# 2',3'-cyclic-nucleotide 3'-phosphodiesterase (Cnp), Mus musculus [P16330] (entries 1 to 186 of 373)

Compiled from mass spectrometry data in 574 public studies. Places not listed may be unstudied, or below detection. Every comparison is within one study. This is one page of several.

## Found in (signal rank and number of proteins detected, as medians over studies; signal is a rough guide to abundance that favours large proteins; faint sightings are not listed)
corpus callosum	#12 of 5100 (2 studies, 5 to 18)
spinal cord	#11 of 3300 (6 studies, 2 to 52)
thalamus	#14 of 5200 (2 studies, 10 to 18)
striatum	#16 of 4700 (11 studies, middle half 12 to 18)
medial forebrain bundle	#10 of 1500 (1 study)
ventral tegmental area	#15 of 3200 (1 study)
ventral mesencephalon	#11 of 1500 (1 study)
caudate putamen	#12 of 1500 (1 study)
prefrontal cortex	#28 of 5600 (4 studies, 23 to 73)
hippocampus	#28 of 4000 (50 studies, middle half 21 to 68)
hypothalamus	#26 of 3600 (10 studies, middle half 22 to 44)
forebrain	#32 of 4700 (2 studies, 14 to 51)
frontal cortex	#31 of 4200 (3 studies, 24 to 47)
brain	#31 of 4200 (46 studies, middle half 18 to 73)
cerebral cortex	#39 of 4500 (15 studies, middle half 24 to 78)
dorsal root ganglion	#54 of 7900 (3 studies, 15 to 71)
cerebellum	#37 of 3500 (12 studies, middle half 23 to 66)
sciatic nerve	#48 of 5500 (6 studies, 25 to 69)
brainstem	#40 of 3300 (1 study)
motor cortex	#33 of 2100 (1 study)
nucleus accumbens	#30 of 1700 (4 studies, 29 to 42)
olfactory bulb	#47 of 3600 (3 studies, 47 to 200)
midbrain	#61 of 5100 (1 study)
hippocampal graft (Homo sapiens with Mus musculus)	#83 of 7600 (1 study)
cortex	#52 of 2500 (5 studies, 32 to 130)
circle of Willis	#71 of 4000 (1 study)
cerebral microvessels	#74 of 2300 (1 study)
peripheral nerve	#85 of 2900 (1 study)
cortical GFP-negative cells	#120 of 3900 (2 studies, 46 to 180)
inhibitory forebrain neurons	#110 of 3800 (1 study)
bone marrow pro/pre-B cells	#140 of 4200 (1 study)
spinal cord stem cell cultures	#180 of 4900 (1 study)
hippocampal CA pyramidal cell layer	#170 of 3800 (1 study)
suprachiasmatic nucleus	#120 of 1500 (1 study)
brain endothelial cells	#200 of 3700 (6 studies, 150 to 1300)
forebrain excitatory neurons	#220 of 4700 (1 study)
medial prefrontal cortex	#180 of 2400 (1 study)
spleen B cells	#290 of 5900 (2 studies, 280 to 300)
dentate gyrus	#270 of 3800 (2 studies, 79 to 450)
hippocampal slice culture	#200 of 1800 (1 study)
dorsal root ganglion macrophages	#200 of 1900 (1 study)
mixed forebrain culture	#330 of 3300 (1 study)
cortical astrocytes	#480 of 6500 (1 study)
B cells	#520 of 6000 (3 studies, 370 to 760)
dentate gyrus granule cell layer	#420 of 3700 (1 study)
cochlea	#260 of 1300 (1 study)
microglia	#560 of 6000 (9 studies, middle half 230 to 1000)
spinal cord macrophages	#680 of 8400 (1 study)
astrocytes	#640 of 6800 (2 studies, 93 to 1200)
peritoneal mast cells	#540 of 4700 (1 study)
naive CD8+ T cells	#560 of 4700 (2 studies, 510 to 600)
marginal zone B cells	#570 of 4900 (1 study)
splenic marginal zone B cells	#580 of 4900 (1 study)
liver sinusoidal endothelial cells	#710 of 6500 (1 study)
peritoneal exudate cells	#630 of 4700 (1 study)
somatosensory cortex	#150 of 250 (1 study)
spleen	#810 of 6100 (11 studies, middle half 550 to 960)
splenic CD4+ T cells	#440 of 1700 (1 study)
ear dermis	#490 of 2000 (1 study)
induced regulatory T cells	#700 of 3800 (1 study)
activated B cells	#1000 of 7800 (2 studies, 1000 to 1100)
thymus	#1100 of 7800 (3 studies, 630 to 1600)
back skin dermis	#530 of 1900 (1 study)
flexor digitorum brevis muscle	#510 of 1700 (1 study)
bone marrow stromal cells	#360 of 800 (1 study)
colon epithelium (Mus musculus with Citrobacter rodentium)	#1000 of 6300 (1 study)
activated splenocytes	#930 of 5000 (1 study)
liver endothelial cells	#840 of 4100 (1 study)
naive CD4+ T cells	#790 of 3500 (4 studies, 420 to 1700)
CD4+ T cells	#1100 of 6100 (9 studies, middle half 800 to 1300)
glomerular endothelial cells	#910 of 4000 (1 study)
tendon	#820 of 3000 (2 studies, 740 to 910)
glomeruli	#1500 of 9700 (1 study)
splenic red pulp macrophages	#1300 of 6400 (1 study)
calvaria	#1100 of 4600 (1 study)
paw skin	#1300 of 6900 (2 studies, 590 to 2100)
preosteoclasts	#1200 of 5600 (1 study)
bone marrow	#1100 of 4400 (4 studies, 820 to 2300)
skeletal muscle endothelial cells	#480 of 810 (1 study)
forearm bone	#1400 of 6400 (1 study)
peritoneal macrophages	#1400 of 6800 (1 study)
lymph node T cells	#1500 of 7000 (1 study)
cortical cultures	#1100 of 4200 (1 study)
bone marrow inflammatory monocytes	#1400 of 6700 (1 study)
subcutaneous white adipose tissue	#1400 of 6100 (3 studies, 1300 to 1600)
CD8+ T cells	#1400 of 6500 (14 studies, middle half 1100 to 1800)
cortico-hippocampal neurons	#1100 of 3800 (1 study)
spinal cord neural stem cells	#1300 of 5400 (1 study)
T-cell blasts	#1200 of 4100 (1 study)
femur	#1500 of 6200 (1 study)
extensor digitorum longus muscle	#1100 of 3400 (2 studies)
muscle	#1100 of 3500 (1 study)
pancreas	#1600 of 7000 (3 studies, 1400 to 2000)
intestinal epithelial cells	#1600 of 7300 (1 study)
podocytes	#1100 of 3500 (1 study)
cytotoxic T cells	#1600 of 6600 (5 studies, 750 to 1900)
cortical cultures (Mus musculus with Human alphaherpesvirus 1)	#1200 of 4100 (1 study)
Th2 cells	#1700 of 7200 (2 studies, 910 to 2400)
pelvis	#1600 of 6100 (1 study)
T cells	#1400 of 5100 (4 studies, 980 to 2500)
hippocampal neurons	#1700 of 7300 (2 studies)
alveolar type 2 cells	#1200 of 3700 (1 study)
spleen T cells	#1200 of 3300 (1 study)
natural killer cells	#1400 of 4600 (2 studies)
gastric epithelial cells	#1400 of 4400 (1 study)
small intestine epithelium	#1500 of 4900 (1 study)
activated CD4+ T cells	#1500 of 4600 (2 studies, 1300 to 1600)
J774A.1 cells	#1700 of 5900 (1 study)
intestine	#1400 of 4500 (3 studies, 1300 to 3200)
diaphragm	#1700 of 6100 (1 study)
pre-B cells	#1200 of 3000 (2 studies, 580 to 1900)
E0771 cells	#1800 of 6000 (1 study)
blood basophils	#1400 of 3700 (1 study)
Th17 cells	#1600 of 4600 (2 studies, 1200 to 1900)
lineage-negative bone marrow cells	#1500 of 4000 (1 study)
AML cells	#1800 of 5600 (1 study)
subcutaneous adipose tissue	#1900 of 6200 (2 studies, 1800 to 2000)
neural stem cells	#1500 of 4000 (3 studies, 470 to 6300)
jejunum	#2100 of 7600 (2 studies, 1100 to 3200)
bone marrow-derived macrophages	#1900 of 6200 (8 studies, middle half 1500 to 2000)
colon epithelial cells	#1700 of 4700 (5 studies, 560 to 2600)
cultured microglia	#2100 of 7000 (1 study)
superior mesenteric artery	#1200 of 2400 (1 study)
stomach	#2200 of 7400 (2 studies, 1700 to 2700)
N9 microglia	#2000 of 6300 (1 study)
MutuDC cells	#2100 of 6400 (1 study)
spermatogonia	#1800 of 4600 (1 study)
brown adipose tissue	#1800 of 4700 (8 studies, middle half 1700 to 2100)
mammary xenograft tumor (Homo sapiens with Mus musculus)	#2400 of 8100 (1 study)
soleus muscle	#1800 of 4500 (6 studies, 960 to 3200)
kidney glomerulus	#2500 of 8800 (1 study)
Paneth cells (Mus musculus with Salmonella enterica)	#1800 of 4600 (1 study)
skin	#1400 of 2600 (2 studies, 1100 to 1800)
Paneth cells	#1900 of 4600 (1 study)
liver-recruited macrophages	#1900 of 4600 (1 study)
retina	#1900 of 4500 (9 studies, middle half 1500 to 2300)
thoracic aorta	#2600 of 7900 (1 study)
lung	#2200 of 5800 (15 studies, middle half 1700 to 2400)
B16-F10 cells	#2500 of 7400 (1 study)
colon (Mus musculus with Citrobacter rodentium)	#2000 of 4700 (1 study)
visceral adipose tissue	#2700 of 8700 (1 study)
γδT17 cells	#2300 of 6100 (1 study)
cecum	#1900 of 4200 (1 study)
forepaw	#1700 of 3500 (1 study)
distal colon	#2300 of 6000 (1 study)
heart left ventricle	#2100 of 5100 (2 studies, 1100 to 3100)
lung tumor	#2300 of 5500 (1 study)
skeletal muscle	#1900 of 3800 (9 studies, middle half 1600 to 2400)
ileum	#2400 of 6100 (1 study)
gastrocnemius muscle	#1900 of 3800 (4 studies, 1400 to 2400)
adipose tissue	#2500 of 6500 (1 study)
colon	#2200 of 4800 (7 studies, 1300 to 2800)
proximal colon	#2400 of 5900 (1 study)
ML-1 cells	#2700 of 7000 (1 study)
glomerulus	#2300 of 5100 (4 studies, 2100 to 3200)
small intestine	#2700 of 6900 (1 study)
large intestine	#2700 of 7300 (1 study)
right atrium	#2400 of 5500 (2 studies, 2100 to 2700)
preCFU-E bone marrow progenitors	#2200 of 4400 (1 study)
preMegE bone marrow progenitors	#2200 of 4200 (1 study)
aorta	#2200 of 4400 (3 studies, 2200 to 2800)
cortical thymic epithelial cells	#1800 of 2900 (1 study)
bone marrow-derived dendritic cells (Mus musculus with Murine coronavirus)	#1700 of 2600 (1 study)
neural retina	#2700 of 6200 (2 studies, 1500 to 3900)
nucleus pulposus	#2200 of 4300 (1 study)
NSC-34 cells	#2800 of 6300 (1 study)
submandibular gland	#2100 of 3600 (1 study)
hematopoietic progenitor cells	#2900 of 6600 (1 study)
Y1 cells	#2100 of 3400 (1 study)
Neuro-2a cells	#3000 of 7200 (2 studies, 2200 to 3900)
testis	#3300 of 8600 (3 studies, 2000 to 4700)
gonadal white adipocytes	#3200 of 7600 (1 study)
lung fibroblasts	#3100 of 7100 (1 study)
quadriceps muscle	#2400 of 4200 (2 studies, 2200 to 2700)
blood myeloid cells	#2900 of 6000 (1 study)
intestinal organoids	#2800 of 5300 (2 studies, 2400 to 3100)
hepatocytes	#3200 of 7100 (2 studies, 2800 to 3600)
tenocytes	#3000 of 6200 (1 study)
sublingual gland	#2400 of 3900 (1 study)
KP-1 cells	#2300 of 3600 (1 study)
left ventricle	#2700 of 4900 (1 study)
liver	#3000 of 5500 (40 studies, middle half 2400 to 3400)
muscle-tendon junction	#2400 of 3400 (1 study)
left atrium	#3000 of 5300 (2 studies, 2900 to 3100)
lung neutrophils	#2700 of 4200 (1 study)
heart	#2900 of 4800 (7 studies, 290 to 3800)